**Rho guanine nucleotide exchange factor 12 (ARHGEF12), Macaca fascicularis**

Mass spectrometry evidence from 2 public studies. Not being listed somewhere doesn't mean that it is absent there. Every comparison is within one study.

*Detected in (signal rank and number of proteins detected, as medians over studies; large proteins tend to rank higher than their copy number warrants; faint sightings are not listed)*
- liver  no. 1000 of 4300 (1 study)
- cerebral cortex  no. 2300 of 5300 (1 study)
- spinal cord  no. 3400 of 5200 (1 study)